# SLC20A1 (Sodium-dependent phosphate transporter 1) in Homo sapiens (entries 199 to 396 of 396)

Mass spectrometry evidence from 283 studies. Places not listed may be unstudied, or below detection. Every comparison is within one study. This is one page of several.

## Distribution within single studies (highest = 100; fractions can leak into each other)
* CAL-33 cells 100, SK-N-AS cells 80, HEK293T cells 63, Jurkat cells 46
* SK-MEL-2 cells 100, SK-MEL-147 cells 93, LPS141 cells 77, BLM cells 71, down to MCF7 cells 22
* fractions of MDA-MB-231 cells: small extracellular vesicles 100, blebbisomes 81, motile vesicles 42, large extracellular vesicles 35

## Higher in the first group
* human A375 melanoma cells; A922500 (DGAT1 inhibitor, 72 h) vs untreated: 2.2× (n=3)
* human A375 melanoma cells; CR-1-31-B (10 nM, 36 h) vs DMSO: 3.3× (n=4)
* human ASC/TERT1 adipose-derived mesenchymal stem cells carrying an empty vector; osteogenic induction for 14 days vs growth medium (day 0), mock control cells: 2.3× (n=3)
* primary B cells isolated from human peripheral blood and cultured; EBV infection (2 days) vs uninfected: 5.8× (n=3)
* primary B cells isolated from human peripheral blood and cultured; EBV infection (4 days) vs uninfected: 9.6× (n=3)
* primary B cells isolated from human peripheral blood and cultured; EBV infection (7 days) vs uninfected: 7.8× (n=3)
* primary B cells isolated from human peripheral blood and cultured; EBV infection (14 days) vs uninfected: 5.8× (n=3)
* primary B cells isolated from human peripheral blood and cultured; EBV infection (28 days) vs uninfected: 7.6× (n=3)
* primary human intrahepatic cholangiocytes grown in culture; 3 µM Compound X (18 h) vs DMSO vehicle: 1.5× (n=3)
* primary human coronary artery endothelial cells cultured for 7 days; 1% O2 vs 20% O2 for 7 days: quantified only in 1% O2 (n=5)
* cultured human cells (FamC set); Torin plus ATR inhibitor vs Torin alone: 2.1× (n=4)
* cultured human cells (FamB set); Torin plus ATR inhibitor vs Torin alone: 2.1× (n=4)
* human fibroblast cells; Sendai virus (6 h) vs uninfected: 1.4× (n=2)
* human Hap1 cells; chloroquine vs untreated: 2.4× (n=2)
* human HEK293 Flp-In T-REx cells with tetracycline-induced KRAS-APEX2 fusion; KRAS G13D vs wild-type KRAS expression: 1.5× (n=3)
* human HEK293 cells; AOX expression in COX6B1 knockout vs COX6B1 knockout: 1.6× (n=3)
* human HEK293T cells; MG132 vs DMSO in complete medium: 3.9× (n=4)
* human HEK293T cells; MG132 vs DMSO in cysteine-free medium: 2.2× (n=4)
* lysosomes purified from human HEK293T cells; LYSET knockout vs wild type: 4.8× (n=3)
* human HepG2 hepatoma cells; acetaminophen plus interleukin-6 vs interleukin-6 alone: 3.1× (n=3)
* human HepG2 hepatoma cells; acetaminophen vs DMSO vehicle: 3.1× (n=3)
* human HFF-1 foreskin fibroblasts; HCMV infection (48 h) vs mock, in wild-type cells: 2.3× (n=4)
* human HFF-1 foreskin fibroblasts; HCMV infection (72 h) vs mock, in wild-type cells: quantified only in WT HCMV 72h (n=4)
* human HFF-1 foreskin fibroblasts; HCMV infection (48 h) vs mock, in ZAP knockout cells: 1.6× (n=4)
* human HFF-1 foreskin fibroblasts; HCMV infection (72 h) vs mock, in ZAP knockout cells: quantified only in KO HCMV 72h (n=4)
* human HFFF-TERT fibroblasts; MG132 (from 2 h after infection) vs no MG132, in vaccinia virus infection at 12 h: 1.8× (n=3)
* human HMC3 microglial cells; Torin2 (24 h) vs DMSO: 1.9× (n=3)
* human HT-1080 fibrosarcoma cells; miR-940 overexpression vs control pre-miR transfection: 2.8× (n=4)
* human Huh7 hepatoma cells; 10 mM FAC vs untreated: 2× (n=4)
* proliferative early-passage human IMR90 lung fibroblasts; serum starvation (0.01% FBS, 1 day) vs complete medium: 1.5× (n=3)
* human K029A melanoma cells; chronic BRAF-inhibitor resistant vs parental, both DMSO-treated: 3.2× (n=3)
* NP-40-soluble proteins of human K562 cells; heat shock (0 h recovery) vs mock shock: 1.6× (n=3)
* human K562 leukemia cells; CDS2 knockout vs control sgRNA: 3× (n=4)
* lysosomes isolated by Lyso-IP from human K562 CRISPRi cells (total lysosomal extract); MYLIP knockdown vs non-targeting control: 2.2× (n=3)
* lysosomes isolated by Lyso-IP from human K562 CRISPRi cells (total lysosomal extract); ATP6V1E1 knockdown vs non-targeting control: 2.5× (n=3)
* human K562 chronic myeloid leukemia cells and their imatinib-resistant derivative ImR; imatinib-resistant ImR vs parental K562, both drug-free: 1.4× (n=4)
* human KGN granulosa tumor cells; 50 µM forskolin (24 h) vs ethanol solvent control: 4.1× (n=3)
* membrane proteins from human lung adenocarcinoma cell lines; CL1-5 cell line vs CL1-0 cell line: 3× (n=3)
* human MDA-MB-231 breast cancer cells; palbociclib (7 days) vs DMSO, in serum-containing medium: 1.9× (n=2)
* human MDA-MB-231 triple-negative breast cancer cells; radioresistant vs parental (radiosensitive): 2.1× (n=3)
* Mel-167 circulating melanoma tumor cell line with doxycycline-inducible CTTN shRNA; doxycycline-induced CTTN knockdown vs uninduced: 1.9× (n=3)
* human MIA PaCa-2 pancreatic cancer cells; JPH203 plus MK-2206 vs JPH203 alone: 2.4× (n=3)
* human NCI-H1944 lung adenocarcinoma cells; IFN-γ (48 h) vs no IFN-γ, both with PTP4A1 siRNA: 1.3× (n=3)
* human NCI-H2030 lung cancer cells; CDS2 knockout vs control sgRNA: 1.6× (n=4)
* human PaTu-8902 pancreatic cancer cells; 500 nM brequinar (7 days) vs DMSO: 1.5× (n=3)
* human PaTu-8988T pancreatic cancer cells; 500 nM brequinar (24 h) vs DMSO: 1.3× (n=3)
* human PaTu-8988T pancreatic cancer cells; 5 uM brequinar (24 h) vs DMSO: 1.7× (n=3)
* human PC3 prostate cancer cells vs human RWPE-1 benign prostate epithelial cells; PC3 prostate cancer cells vs benign RWPE-1 cells, both in MEM: 3.9× (n=3)
* human PC3 cells; compound T (48 h) vs DMSO: 2.5× (n=3)
* human induced pluripotent stem cell-derived retinal pigment epithelium monolayers; 48 h after enzymatic dissociation vs undissociated monolayer: 1.3× (n=3)
* human SK-MEL-2 melanoma cells; CDS2 knockout vs control sgRNA: 2× (n=4)
* human SKOV3-IP1 ovarian cancer cells; 500 nM decitabine vs untreated: 3.7× (n=3)
* small extracellular vesicles from human triple-negative breast cancer cells; chloroquine vs untreated: 1.4× (n=3)
* human U2OS osteosarcoma cells; Nutlin-3a (24 h) vs DMSO, in parental cells: 1.7× (n=10)
* human UM-Chor1 chordoma cells expressing Cas9; TBXT-inhibiting DARPin D4 vs control DARPin E3_5, both with non-targeting sgRNA: 2× (n=3)
* human UM-Chor1 chordoma cells expressing Cas9; TBXT-inhibiting DARPin D4 vs control DARPin E3_5, both with IGFBP3 knockout: 1.7× (n=3)

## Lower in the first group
* human A431 epidermoid carcinoma cells; gefitinib (24 h) vs untreated, both with control siRNA: 1.6× (n=3)
* human A431 epidermoid carcinoma cells; gefitinib (48 h) vs untreated, both with control siRNA: 1.7× (n=3)
* human A431 epidermoid carcinoma cells; gefitinib (48 h) vs untreated, both with BCL6 siRNA: 1.4× (n=3)
* human ALL-SIL T-cell acute lymphoblastic leukemia cells; triciribine (6 h) vs DMSO (6 h): 1.3× (n=4)
* concentrated conditioned medium of human bone marrow-derived multipotent stromal cells cultured in serum-free medium; CHIR99021 vs untreated: 1.6× (n=4)
* concentrated conditioned medium of human bone marrow-derived multipotent stromal cells cultured in serum-free medium; CHIR99021 plus IFN-gamma vs untreated: 1.7× (n=4)
* cultured human brain endothelial cells; interferon gamma vs untreated: 1.7× (n=3)
* 10-week cortical organoids differentiated from human induced pluripotent stem cells vs human induced pluripotent stem cells (UCLiOO017-A-1 line); cortical organoids (IDMA medium) vs undifferentiated iPSCs: quantified only in iPSC (n=3)
* cultured human cancer cells carrying mutant p53 R273H; p62 knockdown vs control shRNA: 1.9× (n=2)
* cultured human cancer cells carrying mutant p53 R273H; p53 and p62 double knockdown vs control shRNA: 2.3× (n=2)
* cultured human cells; covalent PIN1 inhibitor CL41 vs DMSO: 1.7× (n=2)
* cultured human cells; covalent PIN1 inhibitor CL71 vs DMSO: 1.6× (n=2)
* normal human dermal fibroblasts cultured in vitro; conversion into adipocyte-like cells vs non-converted fibroblasts: quantified only in Fibroblasts (n=6)
* embryoid bodies differentiated from human hi12 iPSCs vs human hi12 induced pluripotent stem cells; embryoid bodies vs iPSCs: 1.5× (n=3)
* embryoid bodies differentiated from human HS980 embryonic stem cells vs human HS980 embryonic stem cells; embryoid body differentiation vs undifferentiated stem cells: 1.5× (n=3)
* human HCT116 cells with auxin-inducible degron-tagged UPF1; auxin-induced UPF1 depletion (24 h) vs DMSO: 1.5× (n=4)
* human HCT116 cells; indisulam (24 h) vs DMSO: 1.6× (n=6)
* human FreeStyle 293-F (HEK293) suspension cells; AAV5 triple transfection (72 h) vs mock transfection: 7.6× (n=3)
* human HEK293 cells; BI03058451 (1 µM, 24 h) vs DMSO: 1.6× (n=3)
* human HEK293 cells; CC-885 (1 µM, 24 h) vs DMSO: 1.7× (n=3)
* human HEK293 cells; COX6B1 knockout vs wild type: 1.6× (n=3)
* human HEK293 wild-type cells; hypoxia (1% O2, 1 week) vs normoxia (21% O2): 1.9× (n=3)
* extracellular vesicles from human HEK-293T cells; TSPAN2 overexpression vs CD63 overexpression: 2.9× (n=3)
* human HT-1080 cells; NCGC-6782 (1 µM, 24 h) vs DMSO: 2.8× (n=4)
* human hTERT RPE-1 retinal pigment epithelial cells; ionizing radiation-induced senescence vs proliferating cells: 1.8× (n=4)
* proliferative early-passage human IMR90 lung fibroblasts; DMAG-17 (3 days) vs untreated: 2.4× (n=3)
* H9 human embryonic stem cells differentiating into induced neurons by NGN2 induction; day 1 vs day 0 of neuronal differentiation: 1.4× (n=2)
* H9 human embryonic stem cells differentiating into induced neurons by NGN2 induction; day 2 vs day 0 of neuronal differentiation: 2.1× (n=2)
* H9 human embryonic stem cells differentiating into induced neurons by NGN2 induction; day 4 vs day 0 of neuronal differentiation: 2.7× (n=2)
* H9 human embryonic stem cells differentiating into induced neurons by NGN2 induction; day 6 vs day 0 of neuronal differentiation: 2.7× (n=2); this study has 3 more such comparisons
* human iPSC-derived cells carrying doxycycline-inducible NGN2, cultured feeder-free; day 7 of neuronal induction vs undifferentiated iPSCs: 2.3× (n=3)
* human NGN3-inducible iPSC-derived neurons (NGN3m line) differentiated in culture; day 3 vs day 0 of doxycycline-induced NGN3 differentiation: quantified only in Day 0 (n=3)
* human NGN3-inducible iPSC-derived neurons (NGN3m line) differentiated in culture; day 5 vs day 0 of doxycycline-induced NGN3 differentiation: quantified only in Day 0 (n=3)
* human K562 chronic myeloid leukemia cells and their imatinib-resistant derivative ImR; imatinib vs untreated in K562: 2.1× (n=4)
* human K562 cells stably transduced with a lentiviral vector; LIN28A overexpression vs empty vector: 1.4× (n=3)
* human KASUMI-10 acute lymphoblastic leukemia cells; triciribine (24 h) vs DMSO (24 h): 1.4× (n=4)
* immortalized human KM155C25 skeletal muscle satellite cells; differentiation day 1 (24 h) vs proliferating myoblasts (day -1): 2× (n=3)
* immortalized human KM155C25 skeletal muscle satellite cells; differentiation day 2 (48 h) vs proliferating myoblasts (day -1): 2.6× (n=3)
* immortalized human KM155C25 skeletal muscle satellite cells; differentiation day 3 (72 h) vs proliferating myoblasts (day -1): 2.8× (n=3)
* immortalized human KM155C25 skeletal muscle satellite cells; differentiation day 4 (96 h) vs proliferating myoblasts (day -1): 2.7× (n=3)
* human MDA-MB-231 breast cancer cells; CD44 siRNA knockdown vs control: 1.3× (n=3)
* extracellular vesicles secreted by human MOLM-14 acute myeloid leukemia cells; 100 nM crenolanib vs DMSO control: 2.8× (n=3)
* extracellular vesicles secreted by human MOLM-14 acute myeloid leukemia cells; 10 nM crenolanib plus 50 nM HPI-1 vs DMSO control: 2.3× (n=3)
* human NB1 neuroblastoma cells; ALKAL2 with lorlatinib vs ALKAL2 alone, 24 h: 1.7× (n=2)
* human P12-ICHIKAWA T-cell acute lymphoblastic leukemia cells; triciribine (24 h) vs DMSO (24 h): 1.4× (n=4)
* human PANC-1 pancreatic cancer cells; RMC-7977 (24 h) vs DMSO: 3× (n=3)
* human PANC-1 pancreatic cancer cells; RMC-7977 (168 h) vs DMSO: 3.2× (n=3)
* human pancreatic ductal adenocarcinoma cells; sotorasib (3 days) vs DMSO: 2.8× (n=3)
* human pancreatic ductal adenocarcinoma cells; sotorasib (5 days) vs DMSO: 3.5× (n=3)
* primary proximal tubular epithelial cells cultured from human kidney; hypoxia (1% O2, 24 h) vs normoxia (20% O2, 24 h): 1.4× (n=3)
* in vitro differentiated human SGBS adipocytes; 10 µM TBBPA vs DMSO (4 days): 2.1× (n=4)
* in vitro differentiated human SGBS adipocytes; 10 µM TCBPA vs DMSO (8 days): 1.6× (n=4)
* human SH-SY5Y neuroblastoma cells; differentiated vs undifferentiated, wild type: quantified only in Undiff WT (n=3)
* human SW1222 colorectal cancer cells; acidic pH 6.4 vs pH 7.4, both in hypoxia: 1.9× (n=3)
* PMA-differentiated human THP-1 macrophages; heat-inactivated MVA (12 h) vs mock-infected (12 h): 1.4× (n=2)
* human naive pluripotent stem cells differentiated in 2D culture toward trophectoderm; 2% DMSO vs N2B27 medium without DMSO: 1.6×

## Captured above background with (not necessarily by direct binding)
* anti-HA pull-downs from human A549 cells expressing HA-tagged viral proteins; HA-SARS-CoV-2 ORF3 pull-down vs control pull-down: 13× (n=4)
* PhastID proximity-labeling streptavidin pull-downs from human A549 cells; wild-type KRAS PhastID pull-down vs no-bait control: quantified only in KRAS WT bait (n=3)
* PhastID proximity-labeling streptavidin pull-downs from human A549 cells; KRAS G12C PhastID pull-down vs no-bait control: quantified only in KRAS G12C bait (n=3)
* PhastID proximity-labeling streptavidin pull-downs from human A549 cells; KRAS G12D PhastID pull-down vs no-bait control: quantified only in KRAS G12D bait (n=3)
* anti-FLAG pull-downs from human BT-12 atypical teratoid rhabdoid tumor cells; 3xFLAG-AMBRA1 pull-down vs 3xFLAG alone: 2.5× (n=5)
* streptavidin pull-downs from sucrose-gradient fractions of human cells expressing MyrPalm-BirA* vs streptavidin pull-downs from sucrose-gradient fractions of human cells expressing BirA*; MyrPalm-BirA* with biotin vs non-targeted BirA*: quantified only in MyrPalm plus biotin (n=2)
* anti-HA pull-downs from human glioblastoma cells; CD47 pull-down vs control vector: quantified only in CD47 full length (n=3)
* anti-FLAG pull-downs from human HaCaT keratinocytes expressing FLAG-tagged dengue virus envelope protein; wild-type envelope pull-down vs control pull-down: quantified only in HaCaT WT E (n=3)
* anti-FLAG pull-downs from human HaCaT keratinocytes expressing FLAG-tagged dengue virus envelope protein; E273T envelope pull-down vs control pull-down: quantified only in HaCaT E273T (n=3)
* anti-FLAG pull-downs from human HEK293 cells; FLAG-ACAD11 pull-down vs empty vector control pull-down: quantified only in FLAG-ACAD11 (n=5)
* cell surface of human 293T cells; biotinylated glycoproteins vs non-biotinylated background, parental cells: 74× (n=4)
* cell surface of human 293T cells; biotinylated glycoproteins vs non-biotinylated background, TECPR2 mutant cells: 170× (n=4)
* streptavidin pull-downs of APEX2-biotinylated proteins from human HEK293T cells; lysosomal APEX2 (LAMP1) vs cytosolic APEX2 (NES): 2.6× (n=3)
* streptavidin pull-downs of biotinylated AviTag-ubiquitin from human HEK293T cells co-expressing HA-BirA fusions; BirA-TRIM2 wild type vs BirA alone, no proteasome inhibitor: 2.1× (n=2)
* anti-FLAG pull-downs from human Huh7 cells expressing FLAG-tagged dengue virus envelope protein; wild-type envelope pull-down vs control pull-down: quantified only in Huh7 WT E (n=3)
* anti-FLAG pull-downs from human Huh7 cells expressing FLAG-tagged dengue virus envelope protein; E273T envelope pull-down vs control pull-down: quantified only in Huh7 E273T (n=3)
* FLAG-GFP tandem affinity purifications from human MCF10A cells; FLAG-GFP PPP2R1A pull-down vs FLAG-GFP alone: quantified only in MCF10A PPP2R1A (n=3)
* anti-FLAG pull-downs from human MDA-MB-231 cells; Flag-UBL3 pull-down vs Flag empty vector: 8× (n=3)

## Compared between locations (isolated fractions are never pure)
* Homo sapiens; immortalized HCMEC/D3 cells vs primary HBMVEC: 1.5× higher (n=3)
* Homo sapiens; HT-29 cells vs iPSCs: 1.6× lower (n=3)
* Homo sapiens; liver sinusoidal endothelial cells vs hepatocytes: 13× higher (n=3)
* extracellular vesicles from human MDA-MB-231 breast cancer cells; MoVes vs small EVs: 2.3× lower (n=3)
* Homo sapiens; RKO cells vs iPSCs: 1.5× lower (n=3)
* Homo sapiens trophectoderm stem cells; extracellular vesicles vs whole cell lysate: quantified only in EVs (n=6)

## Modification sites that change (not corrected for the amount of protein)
* K286 ubiquitination (GlyGly-Lys) (Q8WUM9): human A549-ACE2 cells; SARS-CoV-2 infection (24 h) vs mock: 2.5× higher (n=4)
* K286 ubiquitination (GlyGly-lysine) (Q8WUM9): human meningeal cells derived from primary cells, cultured in vitro; TRAF7 knockdown vs GFP shRNA control: 5.5× lower (n=3)
* K394 ubiquitination (GlyGly-lysine) (Q8WUM9): human meningeal cells derived from primary cells, cultured in vitro; TRAF7 knockdown vs GFP shRNA control: 3.5× lower (n=3)
* K399 ubiquitination (GlyGly-lysine) (Q8WUM9): human meningeal cells derived from primary cells, cultured in vitro; TRAF7 knockdown vs GFP shRNA control: 4.4× lower (n=3)
* K441 ubiquitination (GlyGly-lysine) (Q8WUM9): human meningeal cells derived from primary cells, cultured in vitro; TRAF7 knockdown vs GFP shRNA control: 3.3× lower (n=3)
* S265 phosphorylation (Q8WUM9): human 5637 bladder cancer cells; hypoxia and glucose deprivation vs normoxia and glucose-replete: 2.5× higher (n=3)
* S265 phosphorylation (Q8WUM9): human cardiac myocytes (HCM) in culture; 10% serum (10 min) vs untreated: 6.3× lower (n=4)
* S265 phosphorylation (Q8WUM9): human pancreatic ductal adenocarcinoma cells; copanlisib (24 h) vs vehicle control (24 h): 1.8× higher (n=3)
* S265 phosphorylation (Q8WUM9): human pancreatic ductal adenocarcinoma cells; copanlisib plus subasumstat (24 h) vs vehicle control (24 h): 2.2× higher (n=3)
* S265 phosphorylation (Q8WUM9): human retinal pigment epithelial cells; USP7 inhibitor (2 h) vs untreated: 1.4× lower (n=3)
* S265 phosphorylation (Q8WUM9): human retinal pigment epithelial cells; USP7 inhibitor (4 h) vs untreated: 1.6× lower (n=2)
* S265 phosphorylation (Q8WUM9): human retinal pigment epithelial cells; okadaic acid vs untreated: 1.4× lower (n=3)
* S265 phosphorylation (Q8WUM9): human SW-480 colorectal adenocarcinoma cells; LB-100 (4 µM, 12 h) vs untreated: 1.7× lower (n=4)
* S265 phosphorylation (Q8WUM9): human T24 bladder cancer cells; hypoxia and glucose deprivation vs normoxia and glucose-replete: 2.6× higher (n=3)
* S265 phosphorylation (Q8WUM9): human U251 glioblastoma cells; 10 µM L41 (72 h) vs untreated: 2.4× lower (n=4)
* S265 and/or S269 phosphorylation (Q8WUM9): human 59M ovarian cancer cells; CT45 siRNA vs control siRNA, carboplatin: 1.6× higher (n=4)
* S265 and/or S269 phosphorylation (Q8WUM9): human foreskin fibroblast HFF-1 cells; monkeypox virus infection (12 h) vs mock: 1.8× higher (n=5)
* S265 and/or S269 phosphorylation (Q8WUM9): human foreskin fibroblast HFF-1 cells; monkeypox virus infection (24 h) vs mock: 2.4× higher (n=5)
* S267 phosphorylation (Q8WUM9): human OVCAR-8 ovarian cancer cells; brigatinib (2.5 µM, 24 h) vs untreated: 2× higher (n=3)
* S267 phosphorylation (Q8WUM9): human pancreatic ductal adenocarcinoma cells; copanlisib plus subasumstat (24 h) vs vehicle control (24 h): 2.1× higher (n=3)
* S267 phosphorylation (Q8WUM9): human retinal pigment epithelial cells; USP7 inhibitor (2 h) vs untreated: 1.5× lower (n=3)
* S267 phosphorylation (Q8WUM9): human retinal pigment epithelial cells; USP7 inhibitor (4 h) vs untreated: 1.6× lower (n=2)
* S267 phosphorylation (Q8WUM9): human retinal pigment epithelial cells; okadaic acid vs untreated: 1.5× lower (n=3)
* S269 phosphorylation (Q8WUM9): human cardiac myocytes (HCM) in culture; 10% serum (10 min) vs untreated: 26× lower (n=4)
* S269 phosphorylation (Q8WUM9): human pancreatic ductal adenocarcinoma cells; copanlisib plus subasumstat (24 h) vs vehicle control (24 h): 1.9× higher (n=3)
* S269 phosphorylation (Q8WUM9): human retinal pigment epithelial cells; USP7 inhibitor (2 h) vs untreated: 1.7× lower (n=3)
* S269 phosphorylation (Q8WUM9): human retinal pigment epithelial cells; USP7 inhibitor (4 h) vs untreated: 1.9× lower (n=2)
* S269 phosphorylation (Q8WUM9): human retinal pigment epithelial cells; okadaic acid vs untreated: 1.5× lower (n=3)
* S269 phosphorylation (Q8WUM9): human SW-480 colorectal adenocarcinoma cells; LB-100 (4 µM, 12 h) vs untreated: 1.6× lower (n=4)
* S269 phosphorylation (Q8WUM9): human U251 glioblastoma cells; 10 µM L41 (72 h) vs untreated: 2.3× lower (n=4)
* S277 phosphorylation (Q8WUM9): human BL-2 Burkitt lymphoma cells; 30 min anti-IgM stimulation vs unstimulated, both with DMSO solvent: 2× higher (n=2)
* S277 phosphorylation (Q8WUM9): human Jurkat T cells; activation for 15 min vs unstimulated: 2.4× higher (n=3)
* S277 phosphorylation (Q8WUM9): human Jurkat T cells; activation for 6 h vs unstimulated: 3.8× higher (n=3)
* S277 phosphorylation (Q8WUM9): human Jurkat T cells; activation for 18 h vs unstimulated: 2.8× higher (n=3)
* S288 phosphorylation (Q8WUM9): human 5637 bladder cancer cells; hypoxia and glucose deprivation vs normoxia and glucose-replete: 3.3× higher (n=3)
* S288 phosphorylation (Q8WUM9): human BL-2 Burkitt lymphoma cells; 30 min anti-IgM stimulation vs unstimulated, both with DMSO solvent: 1.6× lower (n=2)
* S288 phosphorylation (Q8WUM9): human NCI-H358 lung cancer cells; MRTX1257 (24 h) vs DMSO: 2× lower (n=4)
* S288 phosphorylation (Q8WUM9): human PANC-1 pancreatic carcinoma cells; vvDD-IL2 vaccinia virus infection vs mock: 2× lower (n=4)
* S288 phosphorylation (Q8WUM9): human T24 bladder cancer cells; hypoxia and glucose deprivation vs normoxia and glucose-replete: 3.1× higher (n=3)
* S335 phosphorylation (Q8WUM9): human BL-2 Burkitt lymphoma cells; 30 min anti-IgM stimulation vs unstimulated, both with DMSO solvent: 1.5× higher (n=2)
* S335 phosphorylation (Q8WUM9): human DLD-1 cells; 10% serum (10 min) vs untreated: 2.9× higher (n=4)
* S335 phosphorylation (Q8WUM9): human NCI-H358 lung cancer cells; MRTX1257 (24 h) vs DMSO: 3.9× lower (n=4)
* S335 phosphorylation (Q8WUM9): human NCI-H358 lung cancer cells; MRTX1257 (72 h) vs DMSO: 3.2× lower (n=4)
* S335 phosphorylation (Q8WUM9): human HaCaT cells; 10% serum (10 min) vs untreated: 4.1× higher (n=4)
* S335 phosphorylation (Q8WUM9): human HCT116 cells; Salmonella infection (30 min) vs uninfected: 2× lower (n=3)
* S335 phosphorylation (Q8WUM9): human HEK293 cells; MK2206 Akt inhibitor vs DMSO, both with IGF1: 1.9× lower (n=3)
* S335 phosphorylation (Q8WUM9): human HepG2 cells; 10% serum (10 min) vs untreated: 1.7× higher (n=4)
* S335 phosphorylation (Q8WUM9): human MIA PaCa-2 pancreatic cancer cells; MRTX1257 (24 h) vs DMSO: 2.6× lower (n=4)
* S335 phosphorylation (Q8WUM9): human MIA PaCa-2 cells; 10% serum (10 min) vs untreated: 1.8× higher (n=4)
* S335 phosphorylation (Q8WUM9): human ML-1 cells; 10% serum (10 min) vs untreated: 2× higher (n=4)
* S335 phosphorylation (Q8WUM9): human OVCAR5 ovarian cancer cells; cisplatin for 24 h vs untreated, V5-CT45 cells: 2× lower (n=4)
* S335 phosphorylation (Q8WUM9): human pancreatic ductal adenocarcinoma cells; copanlisib plus subasumstat (24 h) vs vehicle control (24 h): 2.1× higher (n=3)
* S335 phosphorylation (Q8WUM9): human pluripotent stem cells differentiating into cerebral organoids; 8 days vs 0 min of differentiation: 1.6× lower (n=4)
* S335 phosphorylation (Q8WUM9): human U251 glioblastoma cells; 10 µM ALGERNON (72 h) vs untreated: 1.5× higher (n=4)
* S417 phosphorylation (Q8WUM9): human OVCAR5 ovarian cancer cells; cisplatin for 24 h vs untreated, V5-CT45 cells: 2× lower (n=4)
* S455 phosphorylation (Q8WUM9): human cardiac myocytes (HCM) in culture; 10% serum (10 min) vs untreated: 3.1× lower (n=4)
* S455 phosphorylation (Q8WUM9): human MIA PaCa-2 cells; 10% serum (10 min) vs untreated: 3.1× lower (n=4)
* S463 phosphorylation (Q8WUM9): human U251 glioblastoma cells; 10 µM L41 (72 h) vs untreated: 2.1× lower (n=4)
* Y421 phosphorylation (Q8WUM9): human BT-474 cells; 10% serum (10 min) vs untreated: 4.5× higher (n=4)